Title: clptm1, Putative lipid scramblase CLPTM1 in Danio rerio

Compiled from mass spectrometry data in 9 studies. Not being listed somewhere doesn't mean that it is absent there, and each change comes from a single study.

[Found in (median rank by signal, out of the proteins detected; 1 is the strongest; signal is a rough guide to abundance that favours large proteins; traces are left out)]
retina; no. 230 of 1300 (1 study)
sperm; no. 860 of 4700 (1 study)
embryo; no. 1400 of 7700 (1 study)
larval trunk; no. 1700 of 5700 (1 study)
PAC2 cells; no. 2100 of 6400 (1 study)
endothelial cells; no. 1300 of 2000 (1 study)
larva; no. 2300 of 3500 (2 studies, 550 to 4000)
ventricle; no. 3000 of 5000 (1 study)
atrium; no. 3400 of 5300 (1 study)